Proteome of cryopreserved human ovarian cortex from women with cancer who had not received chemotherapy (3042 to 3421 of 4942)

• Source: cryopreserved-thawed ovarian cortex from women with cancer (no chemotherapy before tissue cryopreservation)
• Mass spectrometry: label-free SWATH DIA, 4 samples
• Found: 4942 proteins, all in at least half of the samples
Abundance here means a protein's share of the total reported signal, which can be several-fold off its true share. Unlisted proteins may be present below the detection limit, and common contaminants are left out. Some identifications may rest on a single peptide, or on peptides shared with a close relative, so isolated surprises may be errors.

symbol	accession	protein_name	abundance (ppm)	detected_in
VPS35L	Q7Z3J2	VPS35 endosomal protein-sorting factor-like	26	4/4
PNPT1	Q8TCS8	Polyribonucleotide nucleotidyltransferase 1, mitochondrial	26	4/4
CIAO1	O76071	Probable cytosolic iron-sulfur protein assembly protein CIAO1	26	4/4
SLC33A1	O00400	Acetyl-coenzyme A transporter 1	26	4/4
PLCD3	Q8N3E9	1-phosphatidylinositol 4,5-bisphosphate phosphodiesterase delta-3	26	4/4
CTDSP1	Q9GZU7	Carboxy-terminal domain RNA polymerase II polypeptide A small phosphatase 1	26	4/4
STAMBP	O95630	STAM-binding protein	26	4/4
METTL16	Q86W50	RNA N(6)-adenosine-methyltransferase METTL16	26	4/4
UBL4A	P11441	Ubiquitin-like protein 4A	26	4/4
RHOB	P62745	Rho-related GTP-binding protein RhoB	26	4/4
RMDN1	Q96DB5	Regulator of microtubule dynamics protein 1	26	4/4
PLXDC2	Q6UX71	Plexin domain-containing protein 2	26	4/4
NEO1	Q92859	Neogenin	26	4/4
ARMC1	Q9NVT9	Armadillo repeat-containing protein 1	26	4/4
ZC3HC1	Q86WB0	Zinc finger C3HC-type protein 1	26	4/4
LACTB	P83111	Serine beta-lactamase-like protein LACTB, mitochondrial	26	4/4
UTP14A	Q9BVJ6	U3 small nucleolar RNA-associated protein 14 homolog A	26	4/4
UBE2E1	P51965	Ubiquitin-conjugating enzyme E2 E1	26	4/4
PYCARD	Q9ULZ3	Apoptosis-associated speck-like protein containing a CARD	26	4/4
GULP1	Q9UBP9	PTB domain-containing engulfment adapter protein 1	26	4/4
ATP6V0A1	Q93050	V-type proton ATPase 116 kDa subunit a 1	26	4/4
ARB2A	Q8WUF8	Cotranscriptional regulator ARB2A	26	4/4
SYNPO	Q8N3V7	Synaptopodin	26	4/4
PCMTD1	Q96MG8	Protein-L-isoaspartate O-methyltransferase domain-containing protein 1	26	4/4
WBP2	Q969T9	WW domain-binding protein 2	26	4/4
GTF3C5	Q9Y5Q8	General transcription factor 3C polypeptide 5	26	4/4
RHEB	Q15382	GTP-binding protein Rheb	26	4/4
CASP1	P29466	Caspase-1	26	4/4
CHMP2B	Q9UQN3	Charged multivesicular body protein 2b	26	4/4
MICOS10	Q5TGZ0	MICOS complex subunit MIC10	26	4/4
LARP7	Q4G0J3	La-related protein 7	26	4/4
LAMA3	Q16787	Laminin subunit alpha-3	26	4/4
ABCF1	Q5STZ8	ATP-binding cassette sub-family F member 1	26	4/4
PARD3	Q8TEW0	Partitioning defective 3 homolog	26	4/4
PSME3	P61289	Proteasome activator complex subunit 3	26	4/4
TBC1D9B	Q66K14	TBC1 domain family member 9B	26	4/4
NMD3	Q96D46	60S ribosomal export protein NMD3	26	4/4
SYMPK	Q92797	Symplekin	26	4/4
PUM1	Q14671	Pumilio homolog 1	26	4/4
F11R	Q9Y624	Junctional adhesion molecule A	26	4/4
ELK1	P19419	ETS domain-containing protein Elk-1	26	3/4
SLC22A3	O75751	Solute carrier family 22 member 3	26	4/4
GTF2A2	P52657	Transcription initiation factor IIA subunit 2	26	4/4
WDR13	Q9H1Z4	WD repeat-containing protein 13	25	4/4
CD55	H3BLV0	Complement decay-accelerating factor	25	4/4
EIF2B1	Q14232	Translation initiation factor eIF2B subunit alpha	25	4/4
PSPH	P78330	Phosphoserine phosphatase	25	4/4
EMC10	Q5UCC4	ER membrane protein complex subunit 10	25	4/4
TP53I3	Q53FA7	Quinone oxidoreductase PIG3	25	4/4
EIF3J	O75822	Eukaryotic translation initiation factor 3 subunit J	25	4/4
MFN2	O95140	Mitofusin-2	25	4/4
ETFDH	Q16134	Electron transfer flavoprotein-ubiquinone oxidoreductase, mitochondrial	25	4/4
FCSK	Q8N0W3	L-fucose kinase	25	4/4
TIMM44	O43615	Mitochondrial import inner membrane translocase subunit TIM44	25	4/4
EML2	O95834	Echinoderm microtubule-associated protein-like 2	25	4/4
GFUS	Q13630	GDP-L-fucose synthase	25	4/4
UTP18	Q9Y5J1	U3 small nucleolar RNA-associated protein 18 homolog	25	4/4
COPG2	Q9UBF2	Coatomer subunit gamma-2	25	4/4
GOLM2	Q6P4E1	Protein GOLM2	25	4/4
ALG5	Q9Y673	Dolichyl-phosphate beta-glucosyltransferase	25	4/4
PAXX	Q9BUH6	Protein PAXX	25	4/4
THADA	Q6YHU6	tRNA (32-2'-O)-methyltransferase regulator THADA	25	4/4
ADO	Q96SZ5	2-aminoethanethiol dioxygenase	25	4/4
ATG3	Q9NT62	Ubiquitin-like-conjugating enzyme ATG3	25	4/4
DCBLD1	Q8N8Z6	Discoidin, CUB and LCCL domain-containing protein 1	25	3/4
UBE2K	P61086	Ubiquitin-conjugating enzyme E2 K	25	4/4
QRICH1	Q2TAL8	Transcriptional regulator QRICH1	25	4/4
METAP2	F8VQZ7	Methionine aminopeptidase 2	25	4/4
FDX1	P10109	Adrenodoxin, mitochondrial	25	4/4
MRPL1	Q9BYD6	Large ribosomal subunit protein uL1m	25	4/4
USP11	P51784	Ubiquitin carboxyl-terminal hydrolase 11	25	4/4
SMARCD1	Q96GM5	SWI/SNF-related matrix-associated actin-dependent regulator of chromatin subfamily D member 1	25	4/4
TM9SF4	Q92544	Transmembrane 9 superfamily member 4	25	4/4
WDR26	A0A499FIZ0	WD repeat-containing protein 26	25	4/4
R3HDM2	B5MCU0	R3H domain-containing protein 2	25	4/4
ELOVL1	Q9BW60	Very long chain fatty acid elongase 1	25	3/4
MIX23	Q4VC31	Protein MIX23	25	4/4
POLD1	P28340	DNA polymerase delta catalytic subunit	25	3/4
RBP4	P02753	Retinol-binding protein 4	25	4/4
TBC1D5	Q92609	TBC1 domain family member 5	25	4/4
PBX1	P40424	Pre-B-cell leukemia transcription factor 1	25	4/4
PES1	O00541	Pescadillo homolog	25	4/4
RRP1	P56182	Ribosomal RNA processing protein 1 homolog A	25	4/4
ODR4	Q5SWX8	Protein odr-4 homolog	25	4/4
ACP2	P11117	Lysosomal acid phosphatase	25	4/4
EAPP	Q56P03	E2F-associated phosphoprotein	25	2/4
UTP15	Q8TED0	U3 small nucleolar RNA-associated protein 15 homolog	25	4/4
LIPA	P38571	Lysosomal acid lipase/cholesteryl ester hydrolase	25	4/4
EXOSC8	Q96B26	Exosome complex component RRP43	25	4/4
PDCL	Q13371	Phosducin-like protein	25	4/4
ADGRA3	Q8IWK6	Adhesion G protein-coupled receptor A3	25	4/4
CNOT3	O75175	CCR4-NOT transcription complex subunit 3	25	4/4
TMEM87A	Q8NBN3	Transmembrane protein 87A	25	4/4
DCUN1D1	Q96GG9	DCN1-like protein 1	25	4/4
CSDE1	O75534	Cold shock domain-containing protein E1	25	4/4
LZTFL1	Q9NQ48	Leucine zipper transcription factor-like protein 1	25	4/4
CARM1	Q86X55	Histone-arginine methyltransferase CARM1	25	4/4
PRMT2	P55345	Protein arginine N-methyltransferase 2	25	4/4
PTER	Q96BW5	N-acetyltaurine hydrolase	25	3/4
ERGIC3	Q9Y282	Endoplasmic reticulum-Golgi intermediate compartment protein 3	25	4/4
COMMD2	Q86X83	COMM domain-containing protein 2	25	4/4
TMEM263	Q8WUH6	Transmembrane protein 263	25	4/4
ABCA3	Q99758	Phospholipid-transporting ATPase ABCA3	24	3/4
UBQLN2	Q9UHD9	Ubiquilin-2	24	4/4
WDR12	Q9GZL7	Ribosome biogenesis protein WDR12	24	4/4
WDR37	A0A3B3IT47	WD repeat-containing protein 37	24	4/4
ABCB7	O75027	Iron-sulfur clusters transporter ABCB7, mitochondrial	24	4/4
DENND10	Q8TCE6	DENN domain-containing protein 10	24	4/4
C12orf57	Q99622	Protein C10	24	4/4
ABHD12	Q8N2K0	Lysophosphatidylserine lipase ABHD12	24	4/4
VPS37C	A5D8V6	Vacuolar protein sorting-associated protein 37C	24	3/4
UBE2O	Q9C0C9	(E3-independent) E2 ubiquitin-conjugating enzyme	24	4/4
PPIL4	Q8WUA2	Peptidyl-prolyl cis-trans isomerase-like 4	24	4/4
TP53RK	Q96S44	EKC/KEOPS complex subunit TP53RK	24	4/4
IVNS1ABP	Q9Y6Y0	Influenza virus NS1A-binding protein	24	4/4
SLC30A9	Q6PML9	Proton-coupled zinc antiporter SLC30A9, mitochondrial	24	4/4
NFKBIA	P25963	NF-kappa-B inhibitor alpha	24	4/4
BCKDK	O14874	Branched-chain alpha-ketoacid dehydrogenase kinase	24	4/4
WDR75	Q8IWA0	WD repeat-containing protein 75	24	4/4
MPDU1	O75352	Mannose-P-dolichol utilization defect 1 protein	24	4/4
GMEB1	Q9Y692	Glucocorticoid modulatory element-binding protein 1	24	3/4
NPEPL1	Q8NDH3	Probable aminopeptidase NPEPL1	24	4/4
TNPO3	Q9Y5L0	Transportin-3	24	4/4
MPG	P29372	DNA-3-methyladenine glycosylase	24	4/4
CUL4B	A0A7P0T954	Cullin-4B	24	4/4
SRC	P12931	Proto-oncogene tyrosine-protein kinase Src	24	4/4
ECPAS	Q5VYK3	Proteasome adapter and scaffold protein ECM29	24	4/4
POGLUT1	Q8NBL1	Protein O-glucosyltransferase 1	24	4/4
DPY19L1	A0A1B0GW05	Probable C-mannosyltransferase DPY19L1	24	4/4
ASDURF	L0R819	ASNSD1 upstream open reading frame protein	24	4/4
SH3GLB1	Q9Y371	Endophilin-B1	24	4/4
NUDCD3	Q8IVD9	NudC domain-containing protein 3	24	4/4
MFF	Q9GZY8	Mitochondrial fission factor	24	4/4
EXOSC5	Q9NQT4	Exosome complex component RRP46	24	4/4
RTL8C	A6ZKI3	Retrotransposon Gag-like protein 8C	24	4/4
PUM3	Q15397	Pumilio homolog 3	24	4/4
HMOX2	P30519	Heme oxygenase 2	24	4/4
ALG2	Q9H553	Alpha-1,3/1,6-mannosyltransferase ALG2	24	4/4
SH3GLB2	Q9NR46	Endophilin-B2	24	4/4
EPS8	A0A2R8YE63	Epidermal growth factor receptor kinase substrate 8	24	4/4
SNRNP27	Q8WVK2	U4/U6.U5 small nuclear ribonucleoprotein 27 kDa protein	24	4/4
RASA1	P20936	Ras GTPase-activating protein 1	24	4/4
PPCS	Q9HAB8	Phosphopantothenate--cysteine ligase	24	4/4
NSDHL	Q15738	Sterol-4-alpha-carboxylate 3-dehydrogenase, decarboxylating	24	4/4
CAPG	P40121	Macrophage-capping protein	24	4/4
PCBD2	Q9H0N5	Pterin-4-alpha-carbinolamine dehydratase 2	24	4/4
ZNF326	Q5BKZ1	DBIRD complex subunit ZNF326	24	4/4
SGSH	P51688	N-sulphoglucosamine sulphohydrolase	24	4/4
MCM5	P33992	DNA replication licensing factor MCM5	24	4/4
FLRT2	O43155	Leucine-rich repeat transmembrane protein FLRT2	24	4/4
OBSL1	O75147	Obscurin-like protein 1	24	4/4
TOMM34	Q15785	Mitochondrial import receptor subunit TOM34	24	4/4
TSC2	H3BMQ0	Tuberin	24	4/4
GRSF1	Q12849	G-rich sequence factor 1	24	4/4
ALG10	Q5BKT4	Dol-P-Glc:Glc(2)Man(9)GlcNAc(2)-PP-Dol alpha-1,2-glucosyltransferase	24	4/4
APBB2	Q92870	Amyloid beta precursor protein binding family B member 2	24	4/4
ACSS3	Q9H6R3	Acyl-CoA synthetase short-chain family member 3, mitochondrial	24	4/4
VANGL1	Q8TAA9	Vang-like protein 1	24	3/4
MBD1	Q9UIS9	Methyl-CpG-binding domain protein 1	24	4/4
ZFAND6	Q6FIF0	AN1-type zinc finger protein 6	24	4/4
FOXK2	Q01167	Forkhead box protein K2	24	4/4
MAP4K4	E7EN19	Mitogen-activated protein kinase kinase kinase kinase 4	24	4/4
IRF9	Q00978	Interferon regulatory factor 9	24	4/4
PPP4R3A	Q6IN85	Serine/threonine-protein phosphatase 4 regulatory subunit 3A	24	4/4
RIGI	O95786	Antiviral innate immune response receptor RIG-I	24	4/4
NECTIN1	Q15223	Nectin-1	24	4/4
KLC2	Q9H0B6	Kinesin light chain 2	24	4/4
EHD3	Q9NZN3	EH domain-containing protein 3	24	4/4
UMPS	P11172	Uridine 5'-monophosphate synthase	24	4/4
AP1S1	P61966	AP-1 complex subunit sigma-1A	24	4/4
MRPL49	Q13405	Large ribosomal subunit protein mL49	24	4/4
PDZD11	Q5EBL8	PDZ domain-containing protein 11	24	4/4
UBE3A	Q05086	Ubiquitin-protein ligase E3A	24	4/4
GBP1	P32455	Guanylate-binding protein 1	24	4/4
HS1BP3	Q53T59	HCLS1-binding protein 3	24	4/4
GNPNAT1	Q96EK6	Glucosamine 6-phosphate N-acetyltransferase	23	4/4
MYO18A	Q92614	Unconventional myosin-XVIIIa	23	4/4
PC	P11498	Pyruvate carboxylase, mitochondrial	23	4/4
TFCP2	Q12800	Alpha-globin transcription factor CP2	23	4/4
ALDH1L1	O75891	Cytosolic 10-formyltetrahydrofolate dehydrogenase	23	4/4
RFC4	P35249	Replication factor C subunit 4	23	4/4
ZC3H11A	O75152	Zinc finger CCCH domain-containing protein 11A	23	4/4
CUTC	Q9NTM9	Copper homeostasis protein cutC homolog	23	3/4
DERL1	Q9BUN8	Derlin-1	23	4/4
MRPL18	Q9H0U6	Large ribosomal subunit protein uL18m	23	4/4
TATDN1	Q6P1N9	Deoxyribonuclease TATDN1	23	4/4
NT5C2	P49902	Cytosolic purine 5'-nucleotidase	23	4/4
DNAJB11	Q9UBS4	DnaJ homolog subfamily B member 11	23	4/4
CPOX	P36551	Oxygen-dependent coproporphyrinogen-III oxidase, mitochondrial	23	4/4
L2HGDH	Q9H9P8	L-2-hydroxyglutarate dehydrogenase, mitochondrial	23	4/4
FNDC3B	Q53EP0	Fibronectin type III domain-containing protein 3B	23	4/4
DDR2	Q16832	Discoidin domain-containing receptor 2	23	4/4
ODF2	Q5BJF6	Outer dense fiber protein 2	23	4/4
CCDC168	Q8NDH2	Leucine-rich repeat transmembrane protein CCDC168	23	4/4
RDH13	Q8NBN7	Retinol dehydrogenase 13	23	4/4
NELFA	Q9H3P2	Negative elongation factor A	23	4/4
TSFM	P43897	Elongation factor Ts, mitochondrial	23	4/4
COMMD3	Q9UBI1	COMM domain-containing protein 3	23	4/4
PEX19	P40855	Peroxisomal biogenesis factor 19	23	4/4
RABGAP1	Q9Y3P9	Rab GTPase-activating protein 1	23	4/4
EPB41	P11171	Protein 4.1	23	4/4
PLCG1	P19174	1-phosphatidylinositol 4,5-bisphosphate phosphodiesterase gamma-1	23	4/4
GOLPH3L	Q9H4A5	Golgi phosphoprotein 3-like	23	4/4
SELENOS	Q9BQE4	Selenoprotein S	23	4/4
PDLIM2	Q96JY6	PDZ and LIM domain protein 2	23	4/4
METTL3	Q86U44	N(6)-adenosine-methyltransferase catalytic subunit METTL3	23	4/4
CWF19L1	Q69YN2	CWF19-like protein 1	23	4/4
DDX56	Q9NY93	Probable ATP-dependent RNA helicase DDX56	23	4/4
ISG15	P05161	Ubiquitin-like protein ISG15	23	3/4
NBN	O60934	Nibrin	23	4/4
CERS2	Q96G23	Ceramide synthase 2	23	4/4
TJAP1	Q5JTD0	Tight junction-associated protein 1	23	4/4
RNF31	Q96EP0	E3 ubiquitin-protein ligase RNF31	23	4/4
ABI2	Q9NYB9	Abl interactor 2	23	4/4
ATP6V1F	Q16864	V-type proton ATPase subunit F	23	4/4
KYAT1	A0A494C066	Kynurenine--oxoglutarate transaminase 1	23	4/4
LSM14A	Q8ND56	Protein LSM14 homolog A	23	4/4
PPID	Q08752	Peptidyl-prolyl cis-trans isomerase D	23	4/4
SAR1B	Q9Y6B6	Small COPII coat GTPase SAR1B	23	4/4
NFYA	P23511	Nuclear transcription factor Y subunit alpha	23	4/4
SNIP1	Q8TAD8	Smad nuclear-interacting protein 1	23	4/4
UBE2G2	P60604	Ubiquitin-conjugating enzyme E2 G2	23	4/4
VPS26B	Q4G0F5	Vacuolar protein sorting-associated protein 26B	23	4/4
NDUFA12	Q9UI09	NADH dehydrogenase [ubiquinone] 1 alpha subcomplex subunit 12	23	4/4
RAMAC	Q9BTL3	RNA guanine-N7 methyltransferase activating subunit	23	4/4
HIKESHI	Q53FT3	Protein Hikeshi	23	4/4
CUX1	P39880	Homeobox protein cut-like 1	23	4/4
RFT1	Q96AA3	Man(5)GlcNAc(2)-PP-dolichol translocation protein RFT1	23	4/4
GOLGA3	Q08378	Golgin subfamily A member 3	23	4/4
MTOR	P42345	Serine/threonine-protein kinase mTOR	23	4/4
LYAR	Q9NX58	Cell growth-regulating nucleolar protein	23	4/4
DCAF8	Q5TAQ9	DDB1- and CUL4-associated factor 8	23	4/4
ELP3	Q9H9T3	Elongator complex protein 3	23	4/4
GHDC	Q8N2G8	GH3 domain-containing protein	23	4/4
SMNDC1	O75940	Survival of motor neuron-related-splicing factor 30	23	4/4
DDX24	Q9GZR7	ATP-dependent RNA helicase DDX24	23	4/4
PPM1F	P49593	Protein phosphatase 1F	23	4/4
MTMR2	Q13614	Phosphatidylinositol-3,5-bisphosphate 3-phosphatase MTMR2	23	4/4
DDB2	Q92466	DNA damage-binding protein 2	23	4/4
SOWAHC	Q53LP3	Ankyrin repeat domain-containing protein SOWAHC	23	4/4
ORC2	Q13416	Origin recognition complex subunit 2	23	4/4
STRIP1	Q5VSL9	Striatin-interacting protein 1	23	4/4
MIDEAS	A0A1C7CYX1	Mitotic deacetylase-associated SANT domain protein	23	4/4
VPS33A	Q96AX1	Vacuolar protein sorting-associated protein 33A	23	4/4
TOR1AIP2	Q8NFQ8	Torsin-1A-interacting protein 2	23	4/4
IPO8	O15397	Importin-8	23	4/4
SHMT1	P34896	Serine hydroxymethyltransferase, cytosolic	23	4/4
LPCAT3	Q6P1A2	Lysophospholipid acyltransferase 5	23	4/4
MAD2L1	Q13257	Mitotic spindle assembly checkpoint protein MAD2A	23	4/4
UBE2Z	Q9H832	Ubiquitin-conjugating enzyme E2 Z	23	4/4
SQOR	Q9Y6N5	Sulfide:quinone oxidoreductase, mitochondrial	22	4/4
COMMD9	Q9P000	COMM domain-containing protein 9	22	4/4
SEPTIN5	G3XAH0	Septin	22	4/4
RFC3	P40938	Replication factor C subunit 3	22	4/4
EDC3	Q96F86	Enhancer of mRNA-decapping protein 3	22	4/4
HAAO	P46952	3-hydroxyanthranilate 3,4-dioxygenase	22	4/4
SMARCA1	B7ZLQ5	Probable global transcription activator SNF2L1	22	4/4
PUDP	Q08623	Pseudouridine-5'-phosphatase	22	4/4
CIZ1	Q9ULV3	Cip1-interacting zinc finger protein	22	4/4
MET	P08581	Hepatocyte growth factor receptor	22	4/4
MKRN2	Q9H000	E3 ubiquitin-protein ligase makorin-2	22	4/4
ERC1	X6RLX0	ELKS/Rab6-interacting/CAST family member 1	22	4/4
OARD1	Q9Y530	ADP-ribose glycohydrolase OARD1	22	4/4
PRRC2C	E7EPN9	Protein PRRC2C	22	4/4
VPS36	Q86VN1	Vacuolar protein-sorting-associated protein 36	22	4/4
TERF2	Q15554	Telomeric repeat-binding factor 2	22	4/4
TMEM126A	Q9H061	Transmembrane protein 126A	22	4/4
NELFE	P18615	Negative elongation factor E	22	4/4
RAB22A	Q9UL26	Ras-related protein Rab-22A	22	4/4
GFPT1	Q06210	Glutamine--fructose-6-phosphate aminotransferase [isomerizing] 1	22	4/4
CWC15	Q9P013	Spliceosome-associated protein CWC15 homolog	22	4/4
EIF2B3	Q9NR50	Translation initiation factor eIF2B subunit gamma	22	4/4
VPS26C	O14972	Vacuolar protein sorting-associated protein 26C	22	4/4
CC2D1A	Q6P1N0	Coiled-coil and C2 domain-containing protein 1A	22	4/4
BTD	P43251	Biotinidase	22	4/4
ATG7	O95352	Ubiquitin-like modifier-activating enzyme ATG7	22	4/4
SPG21	Q9NZD8	Maspardin	22	4/4
CADM1	Q9BY67	Cell adhesion molecule 1	22	4/4
DIAPH2	O60879	Protein diaphanous homolog 2	22	4/4
GET4	Q7L5D6	Golgi to ER traffic protein 4 homolog	22	4/4
ADI1	Q9BV57	Acireductone dioxygenase	22	4/4
STAU1	O95793	Double-stranded RNA-binding protein Staufen homolog 1	22	4/4
IGFBP7	Q16270	Insulin-like growth factor-binding protein 7	22	4/4
RFC1	P35251	Replication factor C subunit 1	22	4/4
PTBP3	O95758	Polypyrimidine tract-binding protein 3	22	3/4
UFSP2	Q9NUQ7	Ufm1-specific protease 2	22	4/4
ARHGDIB	P52566	Rho GDP-dissociation inhibitor 2	22	4/4
POLR1A	O95602	DNA-directed RNA polymerase I subunit RPA1	22	3/4
SLFN5	Q08AF3	Schlafen family member 5	22	4/4
RNF2	Q99496	E3 ubiquitin-protein ligase RING2	22	4/4
PCID2	Q5JVF3	PCI domain-containing protein 2	22	4/4
BYSL	Q13895	Bystin	22	4/4
PAAF1	Q9BRP4	Proteasomal ATPase-associated factor 1	22	4/4
A0A087WV05	A0A087WV05	c-Myc-binding protein	22	4/4
NCBP2	P52298	Nuclear cap-binding protein subunit 2	22	4/4
SGPL1	O95470	Sphingosine-1-phosphate lyase 1	22	4/4
ICAM1	P05362	Intercellular adhesion molecule 1	22	4/4
RETREG3	Q86VR2	Reticulophagy regulator 3	22	4/4
PRPF38B	Q5VTL8	Pre-mRNA-splicing factor 38B	22	4/4
LYPLA2	O95372	Acyl-protein thioesterase 2	22	4/4
OGA	O60502	Protein O-GlcNAcase	22	4/4
PDPK1	O15530	3-phosphoinositide-dependent protein kinase 1	22	4/4
DENND4C	Q5VZ89	DENN domain-containing protein 4C	22	4/4
GSK3B	P49841	Glycogen synthase kinase-3 beta	22	4/4
THOC6	Q86W42	THO complex subunit 6	22	4/4
ARHGEF17	Q96PE2	Rho guanine nucleotide exchange factor 17	22	4/4
RPRD1A	Q96P16	Regulation of nuclear pre-mRNA domain-containing protein 1A	22	4/4
SMAD5	Q99717	Mothers against decapentaplegic homolog 5	22	4/4
NCBP3	Q53F19	Nuclear cap-binding protein subunit 3	22	4/4
CTPS1	P17812	CTP synthase 1	22	4/4
EXOSC7	Q15024	Exosome complex component RRP42	22	4/4
PUS1	Q9Y606	Pseudouridylate synthase 1 homolog	22	4/4
CC2D1B	Q5T0F9	Coiled-coil and C2 domain-containing protein 1B	22	3/4
ZNF706	Q9Y5V0	Zinc finger protein 706	22	4/4
GNAO1	P09471	Guanine nucleotide-binding protein G(o) subunit alpha	22	4/4
DHCR24	Q15392	Delta(24)-sterol reductase	22	4/4
POLR2H	P52434	DNA-directed RNA polymerases I, II, and III subunit RPABC3	22	4/4
GEMIN5	Q8TEQ6	Gem-associated protein 5	22	4/4
ABCF2	Q9UG63	ATP-binding cassette sub-family F member 2	22	4/4
LYN	P07948	Tyrosine-protein kinase Lyn	22	3/4
FMR1	Q06787	Fragile X messenger ribonucleoprotein 1	22	4/4
PKP2	Q99959	Plakophilin-2	22	4/4
MEAF6	Q9HAF1	Chromatin modification-related protein MEAF6	22	4/4
CCDC12	Q8WUD4	Coiled-coil domain-containing protein 12	22	4/4
CFI	P05156	Complement factor I	22	4/4
SMAP	O00193	Small acidic protein	22	4/4
SAMD1	Q6SPF0	Sterile alpha motif domain-containing protein 1	22	4/4
ADGRL2	O95490	Adhesion G protein-coupled receptor L2	22	4/4
RNF20	Q5VTR2	E3 ubiquitin-protein ligase BRE1A	22	4/4
BCCIP	Q9P287	BRCA2 and CDKN1A-interacting protein	22	4/4
FRG1	Q14331	Protein FRG1	22	4/4
EI24	O14681	Etoposide-induced protein 2.4 homolog	21	4/4
RRP12	Q5JTH9	RRP12-like protein	21	4/4
GIGYF2	Q6Y7W6	GRB10-interacting GYF protein 2	21	4/4
OGT	O15294	UDP-N-acetylglucosamine--peptide N-acetylglucosaminyltransferase 110 kDa subunit	21	4/4
DAB2	P98082	Disabled homolog 2	21	4/4
RILPL1	Q5EBL4	RILP-like protein 1	21	4/4
MAN2A2	P49641	Alpha-mannosidase 2x	21	4/4
INTS10	Q9NVR2	Integrator complex subunit 10	21	4/4
DDHD2	O94830	Triacylglycerol hydrolase DDHD2	21	4/4
APPL2	Q8NEU8	DCC-interacting protein 13-beta	21	4/4
ALDH18A1	P54886	Delta-1-pyrroline-5-carboxylate synthase	21	4/4
PLA2G4A	P47712	Cytosolic phospholipase A2	21	3/4
GMDS	O60547	GDP-mannose 4,6 dehydratase	21	4/4
SMARCD2	Q92925	SWI/SNF-related matrix-associated actin-dependent regulator of chromatin subfamily D member 2	21	4/4
EIF4EBP1	Q13541	Eukaryotic translation initiation factor 4E-binding protein 1	21	4/4
C3orf38	Q5JPI3	Uncharacterized protein C3orf38	21	2/4
ACSL1	P33121	Long-chain-fatty-acid--CoA ligase 1	21	4/4
RNF7	Q9UBF6	RING-box protein 2	21	4/4
SCPEP1	Q9HB40	Retinoid-inducible serine carboxypeptidase	21	4/4
WDR43	Q15061	WD repeat-containing protein 43	21	4/4
USP10	Q14694	Ubiquitin carboxyl-terminal hydrolase 10	21	4/4
KDM3B	Q7LBC6	Lysine-specific demethylase 3B	21	4/4
DPP9	Q86TI2	Dipeptidyl peptidase 9	21	4/4
ZMYM3	Q14202	Zinc finger MYM-type protein 3	21	4/4
MMAB	Q96EY8	Corrinoid adenosyltransferase MMAB	21	4/4
A0A087X2G6	A0A087X2G6		21	4/4
RAB28	P51157	Ras-related protein Rab-28	21	3/4
ROCK1	Q13464	Rho-associated protein kinase 1	21	4/4
NUDT16	Q96DE0	U8 snoRNA-decapping enzyme	21	4/4
TMEM245	Q9H330	Transmembrane protein 245	21	4/4
FTSJ3	Q8IY81	pre-rRNA 2'-O-ribose RNA methyltransferase FTSJ3	21	4/4
TBC1D2B	Q9UPU7	TBC1 domain family member 2B	21	4/4
IRGQ	Q8WZA9	Immunity-related GTPase family Q protein	21	4/4
RTCA	O00442	RNA 3'-terminal phosphate cyclase	21	4/4
MRPL50	Q8N5N7	Large ribosomal subunit protein mL50	21	4/4
TMEM30A	Q9NV96	Cell cycle control protein 50A	21	4/4
FOXF2	Q12947	Forkhead box protein F2	21	4/4
GOSR2	A0A1W2PQM3	Golgi SNAP receptor complex member 2	21	4/4
COMMD5	Q9GZQ3	COMM domain-containing protein 5	21	4/4
TUBA1C	F5H5D3	Tubulin alpha chain	21	4/4
TBC1D17	Q9HA65	TBC1 domain family member 17	21	4/4
CPSF4	O95639	Cleavage and polyadenylation specificity factor subunit 4	21	4/4
GMEB2	Q9UKD1	Glucocorticoid modulatory element-binding protein 2	21	4/4
SNAP29	O95721	Synaptosomal-associated protein 29	21	4/4
VTI1B	Q9UEU0	Vesicle transport through interaction with t-SNAREs homolog 1B	21	4/4
CEBPZ	Q03701	CCAAT/enhancer-binding protein zeta	21	4/4
MAFG	O15525	Transcription factor MafG	21	4/4
INTS13	Q9NVM9	Integrator complex subunit 13	21	4/4
FHL3	Q13643	Four and a half LIM domains protein 3	21	4/4